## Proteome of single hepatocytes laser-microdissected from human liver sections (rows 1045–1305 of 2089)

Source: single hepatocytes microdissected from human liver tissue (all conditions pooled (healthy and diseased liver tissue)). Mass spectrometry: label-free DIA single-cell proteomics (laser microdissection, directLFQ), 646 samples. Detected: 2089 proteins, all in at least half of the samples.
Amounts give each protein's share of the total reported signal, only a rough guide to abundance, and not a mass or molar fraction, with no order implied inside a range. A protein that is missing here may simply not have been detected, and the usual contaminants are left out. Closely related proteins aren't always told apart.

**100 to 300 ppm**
- AFMID (Kynurenine formamidase)
- AHSA1 (Activator of 90 kDa heat shock protein ATPase homolog 1)
- AIMP2 (Aminoacyl tRNA synthase complex-interacting multifunctional protein 2)
- AP2B1 (AP-2 complex subunit beta)
- API5 (Apoptosis inhibitor 5)
- APOC2 (Apolipoprotein C-II)
- APOC3 (Apolipoprotein C-III)
- ARF3/ARF1 (ADP-ribosylation factor 3)
- ARL6IP5 (PRA1 family protein 3)
- ASPG (60 kDa lysophospholipase)
- ATAD3B (ATPase family AAA domain-containing protein 3B)
- ATP6V1A (V-type proton ATPase catalytic subunit A)
- BAZ1A (Bromodomain adjacent to zinc finger domain protein 1A)
- BCLAF1 (Bcl-2-associated transcription factor 1)
- C1QA (Complement C1q subcomponent subunit A)
- CAMK1 (Calcium/calmodulin-dependent protein kinase type 1)
- CDC42 (Cell division control protein 42 homolog)
- CFB (Complement factor B)
- CLUH (Clustered mitochondria protein homolog)
- COL18A1 (Collagen alpha-1(XVIII) chain)
- COQ8A (Atypical kinase COQ8A, mitochondrial)
- CPOX (Oxygen-dependent coproporphyrinogen-III oxidase, mitochondrial)
- CPPED1 (Serine/threonine-protein phosphatase CPPED1)
- CSE1L (Exportin-2)
- CUL1 (Cullin-1)
- CYP4V2 (Cytochrome P450 4V2)
- DDAH1 (N(G),N(G)-dimethylarginine dimethylaminohydrolase 1)
- DDX1 (ATP-dependent RNA helicase DDX1)
- DDX46 (Probable ATP-dependent RNA helicase DDX46)
- DDX5 (Probable ATP-dependent RNA helicase DDX5)
- DIAPH1 (Protein diaphanous homolog 1)
- DNAJC3 (DnaJ homolog subfamily C member 3)
- DPYSL2 (Dihydropyrimidinase-related protein 2)
- DUSP23 (Dual specificity protein phosphatase 23)
- EIF3A (Eukaryotic translation initiation factor 3 subunit A)
- EIF3E (Eukaryotic translation initiation factor 3 subunit E)
- EIF3J (Eukaryotic translation initiation factor 3 subunit J)
- EIF4A3 (Eukaryotic initiation factor 4A-III)
- EPRS1 (Bifunctional glutamate/proline--tRNA ligase)
- ERAP1 (Endoplasmic reticulum aminopeptidase 1)
- FDXR (NADPH:adrenodoxin oxidoreductase, mitochondrial)
- FKBP5 (Peptidyl-prolyl cis-trans isomerase FKBP5)
- GART (Trifunctional purine biosynthetic protein adenosine-3)
- GCKR (Glucokinase regulatory protein)
- GK (Glycerol kinase)
- GLRX3 (Glutaredoxin-3)
- GNAS (Guanine nucleotide-binding protein G(s) subunit alpha isoforms XLas)
- HACD3 (Very-long-chain (3R)-3-hydroxyacyl-CoA dehydratase 3)
- HAL (Histidine ammonia-lyase)
- HMGB1 (High mobility group protein B1)
- HNRNPA0 (Heterogeneous nuclear ribonucleoprotein A0)
- IDH3A (Isocitrate dehydrogenase [NAD] subunit alpha, mitochondrial)
- IDI1 (Isopentenyl-diphosphate Delta-isomerase 1)
- IGKC (Immunoglobulin kappa constant)
- ITGA1 (Integrin alpha-1)
- ITIH2 (Inter-alpha-trypsin inhibitor heavy chain H2)
- JUP (Junction plakoglobin)
- KTN1 (Kinectin)
- LGALS3BP (Galectin-3-binding protein)
- LSM8 (U6 snRNA-associated Sm-like protein LSm8)
- LUM (Lumican)
- LYPLAL1 (Lysophospholipase-like protein 1)
- MMAA (Methylmalonic aciduria type A protein, mitochondrial)
- MVP (Major vault protein)
- MYO18A (Unconventional myosin-XVIIIa)
- NAP1L4 (Nucleosome assembly protein 1-like 4)
- NAXE (NAD(P)H-hydrate epimerase)
- NDUFS2 (NADH dehydrogenase [ubiquinone] iron-sulfur protein 2, mitochondrial)
- NRAS (GTPase NRas)
- NSF (Vesicle-fusing ATPase)
- OAT (Ornithine aminotransferase, mitochondrial)
- OPA1 (Dynamin-like GTPase OPA1, mitochondrial)
- PARP1 (Poly [ADP-ribose] polymerase 1)
- PGM3 (Phosphoacetylglucosamine mutase)
- PMVK (Phosphomevalonate kinase)
- PPL (Periplakin)
- PPP1CA (Serine/threonine-protein phosphatase PP1-alpha catalytic subunit)
- PPP2R1A (Serine/threonine-protein phosphatase 2A 65 kDa regulatory subunit A alpha isoform)
- PRPF19 (Pre-mRNA-processing factor 19)
- PSMD1 (26S proteasome non-ATPase regulatory subunit 1)
- PSMD6 (26S proteasome non-ATPase regulatory subunit 6)
- PSMD8 (26S proteasome non-ATPase regulatory subunit 8)
- QARS1 (Glutamine--tRNA ligase)
- RMDN2 (Regulator of microtubule dynamics protein 2)
- SARNP (SAP domain-containing ribonucleoprotein)
- SERPINC1 (Antithrombin-III)
- SF3B1 (Splicing factor 3B subunit 1)
- SIRT5 (NAD-dependent protein deacylase sirtuin-5, mitochondrial)
- SKP1 (S-phase kinase-associated protein 1)
- SNX1 (Sorting nexin-1)
- SORBS3 (Vinexin)
- STAT1 (Signal transducer and activator of transcription 1-alpha/beta)
- STAT3 (Signal transducer and activator of transcription 3)
- SYNJ2BP (Synaptojanin-2-binding protein)
- TACO1 (Translational activator of cytochrome c oxidase 1)
- TARS2 (Threonine--tRNA ligase, mitochondrial)
- TJP2 (Tight junction protein 2)
- TMEM33 (Transmembrane protein 33)
- TMPO (Lamina-associated polypeptide 2, isoforms beta/gamma)
- UQCRC1 (Cytochrome b-c1 complex subunit 1, mitochondrial)
- USP7 (Ubiquitin carboxyl-terminal hydrolase 7)
- YARS1 (Tyrosine--tRNA ligase, cytoplasmic)

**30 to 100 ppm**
- ABCB11 (Bile salt export pump)
- ABCC6 (ATP-binding cassette sub-family C member 6)
- ABCF1 (ATP-binding cassette sub-family F member 1)
- ACOT8 (Acyl-coenzyme A thioesterase 8)
- ACSS2 (Acetyl-coenzyme A synthetase, cytoplasmic)
- ADHFE1 (Hydroxyacid-oxoacid transhydrogenase, mitochondrial)
- AGPAT3 (1-acyl-sn-glycerol-3-phosphate acyltransferase gamma)
- AMPD2 (AMP deaminase 2)
- ANXA11 (Annexin A11)
- AP2A1 (AP-2 complex subunit alpha-1)
- APOO (MICOS complex subunit MIC26)
- ARHGAP1 (Rho GTPase-activating protein 1)
- ARHGDIA (Rho GDP-dissociation inhibitor 1)
- ARL1 (ADP-ribosylation factor-like protein 1)
- ATL3 (Atlastin-3)
- ATP6V1B2 (V-type proton ATPase subunit B, brain isoform)
- BDH2 (Dehydrogenase/reductase SDR family member 6)
- BUB3 (Mitotic checkpoint protein BUB3)
- BZW1 (eIF5-mimic protein 2)
- C11orf54 (Ester hydrolase C11orf54)
- C1QBP (Complement component 1 Q subcomponent-binding protein, mitochondrial)
- CAMK2D (Calcium/calmodulin-dependent protein kinase type II subunit delta)
- CAPZA2 (F-actin-capping protein subunit alpha-2)
- CARS2 (Probable cysteine--tRNA ligase, mitochondrial)
- CCAR2 (Cell cycle and apoptosis regulator protein 2)
- CDK11B (Cyclin-dependent kinase 11B)
- CDK5RAP3 (CDK5 regulatory subunit-associated protein 3)
- CGN (Cingulin)
- CLEC4M (C-type lectin domain family 4 member M)
- COA3 (Cytochrome c oxidase assembly factor 3 homolog, mitochondrial)
- COPE (Coatomer subunit epsilon)
- CPNE1 (Copine-1)
- CRIP2 (Cysteine-rich protein 2)
- CRKL (Crk-like protein)
- CRYM (Ketimine reductase mu-crystallin)
- CTNNB1 (Catenin beta-1)
- CYB5R1 (NADH-cytochrome b5 reductase 1)
- CYP20A1 (Cytochrome P450 20A1)
- CYP4F12 (Cytochrome P450 4F12)
- DAO (D-amino-acid oxidase)
- DDI2 (Protein DDI1 homolog 2)
- DENND1A (DENN domain-containing protein 1A)
- DERA (Deoxyribose-phosphate aldolase)
- DHX15 (ATP-dependent RNA helicase DHX15)
- DYNC1I2 (Cytoplasmic dynein 1 intermediate chain 2)
- EEFSEC (Selenocysteine-specific elongation factor)
- EFTUD2 (116 kDa U5 small nuclear ribonucleoprotein component)
- EHD3 (EH domain-containing protein 3)
- EIF1 (Eukaryotic translation initiation factor 1)
- EIF3B (Eukaryotic translation initiation factor 3 subunit B)
- EIF3K (Eukaryotic translation initiation factor 3 subunit K)
- EIF5A (Eukaryotic translation initiation factor 5A-1)
- EIF6 (Eukaryotic translation initiation factor 6)
- EMILIN1 (EMILIN-1)
- ETF1 (Eukaryotic peptide chain release factor subunit 1)
- FBN1 (Fibrillin-1)
- FERMT2 (Fermitin family homolog 2)
- FKBP11 (Peptidyl-prolyl cis-trans isomerase FKBP11)
- FMC1 (Protein FMC1 homolog)
- FN3K (Fructosamine-3-kinase)
- FSCN1 (Fascin)
- FUCA1 (Tissue alpha-L-fucosidase)
- G3BP1 (Ras GTPase-activating protein-binding protein 1)
- GGH (Gamma-glutamyl hydrolase)
- GMPR2 (GMP reductase 2)
- GMPS (GMP synthase [glutamine-hydrolyzing])
- GPAM (Glycerol-3-phosphate acyltransferase 1, mitochondrial)
- GPX1 (Glutathione peroxidase 1)
- GSPT1 (Eukaryotic peptide chain release factor GTP-binding subunit ERF3A)
- HAO2 (2-Hydroxyacid oxidase 2)
- HARS1 (Histidine--tRNA ligase, cytoplasmic)
- HM13 (Signal peptide peptidase)
- HNRNPUL2 (Heterogeneous nuclear ribonucleoprotein U-like protein 2)
- HOGA1 (4-hydroxy-2-oxoglutarate aldolase, mitochondrial)
- HSD17B7 (3-keto-steroid reductase/17-beta-hydroxysteroid dehydrogenase 7)
- HTATIP2 (Protein HTATIP2)
- ILVBL (2-hydroxyacyl-CoA lyase 2)
- ISOC2 (Isochorismatase domain-containing protein 2)
- ITIH1 (Inter-alpha-trypsin inhibitor heavy chain H1)
- LETM1 (Mitochondrial proton/calcium exchanger protein)
- LPA (Apolipoprotein(a))
- LPCAT3 (Lysophospholipid acyltransferase 5)
- LSM6 (U6 snRNA-associated Sm-like protein LSm6)
- LUC7L2 (Putative RNA-binding protein Luc7-like 2)
- ME1 (NADP-dependent malic enzyme)
- MEMO1 (Protein MEMO1)
- MIA3 (Transport and Golgi organization protein 1 homolog)
- MVD (Diphosphomevalonate decarboxylase)
- MYDGF (Myeloid-derived growth factor)
- MYO1C (Unconventional myosin-Ic)
- NAGK (N-acetyl-D-glucosamine kinase)
- NCLN (BOS complex subunit NCLN)
- NDUFA9 (NADH dehydrogenase [ubiquinone] 1 alpha subcomplex subunit 9, mitochondrial)
- NDUFS8 (NADH dehydrogenase [ubiquinone] iron-sulfur protein 8, mitochondrial)
- NFIC (Nuclear factor 1 C-type)
- NME2 (Nucleoside diphosphate kinase B)
- NPEPPS (Puromycin-sensitive aminopeptidase)
- NQO2 (Ribosyldihydronicotinamide dehydrogenase [quinone])
- NUDT21 (Cleavage and polyadenylation specificity factor subunit 5)
- NUTF2 (Nuclear transport factor 2)
- PALM3 (Paralemmin-3)
- PDLIM2 (PDZ and LIM domain protein 2)
- PDZK1 (Na(+)/H(+) exchange regulatory cofactor NHE-RF3)
- PEX11G (Peroxisomal membrane protein 11C)
- PHKB (Phosphorylase b kinase regulatory subunit beta)
- PIN4 (Peptidyl-prolyl cis-trans isomerase NIMA-interacting 4)
- PNP (Purine nucleoside phosphorylase)
- PNPT1 (Polyribonucleotide nucleotidyltransferase 1, mitochondrial)
- PON2 (Serum paraoxonase/arylesterase 2)
- PPM1A (Protein phosphatase 1A)
- PPP1R7 (Protein phosphatase 1 regulatory subunit 7)
- PRKACA (cAMP-dependent protein kinase catalytic subunit alpha)
- PRPF8 (Pre-mRNA-processing-splicing factor 8)
- PRPSAP2 (Phosphoribosyl pyrophosphate synthase-associated protein 2)
- PSMB5 (Proteasome subunit beta type-5)
- PSMB8 (Proteasome subunit beta type-8)
- PTPRJ (Receptor-type tyrosine-protein phosphatase eta)
- PURA (Transcriptional activator protein Pur-alpha)
- RAB5B (Ras-related protein Rab-5B)
- RANBP3 (Ran-binding protein 3)
- RTN4 (Reticulon-4)
- RUVBL2 (RuvB-like 2)
- SCLY (Selenocysteine lyase)
- SEC16A (Protein transport protein Sec16A)
- SEC24A (Protein transport protein Sec24A)
- SEPTIN7 (Septin-7)
- SF3B2 (Splicing factor 3B subunit 2)
- SFXN2 (Sideroflexin-2)
- SLC38A3 (Sodium-coupled neutral amino acid transporter 3)
- SLCO1B1 (Solute carrier organic anion transporter family member 1B1)
- SNAP29 (Synaptosomal-associated protein 29)
- SNRNP70 (U1 small nuclear ribonucleoprotein 70 kDa)
- SNRPD1 (Small nuclear ribonucleoprotein Sm D1)
- SNX5 (Sorting nexin-5)
- SNX6 (Sorting nexin-6)
- SORBS1 (Sorbin and SH3 domain-containing protein 1)
- SPCS2 (Signal peptidase complex subunit 2)
- SRSF9 (Serine/arginine-rich splicing factor 9)
- STRAP (Serine-threonine kinase receptor-associated protein)
- SULT1E1 (Sulfotransferase 1E1)
- TARDBP (TAR DNA-binding protein 43)
- TBC1D15 (TBC1 domain family member 15)
- TCHH (Trichohyalin)
- THRAP3 (Thyroid hormone receptor-associated protein 3)
- TIAL1 (Nucleolysin TIAR)
- TIMM44 (Mitochondrial import inner membrane translocase subunit TIM44)
- TNPO1 (Transportin-1)
- TNXB (Tenascin-X)
- TOR1AIP1 (Torsin-1A-interacting protein 1)
- TPR (Nucleoprotein TPR)
- TTPA (Alpha-tocopherol transfer protein)
- TXNRD1 (Thioredoxin reductase 1, cytoplasmic)
- U2AF1 (Splicing factor U2AF 35 kDa subunit)
- UMPS (Uridine 5'-monophosphate synthase)
- UPF1 (Regulator of nonsense transcripts 1)
- VARS1 (Valine--tRNA ligase)
- VPS4B (Vacuolar protein sorting-associated protein 4B)
- XPO1 (Exportin-1)
- YWHAH (14-3-3 protein eta)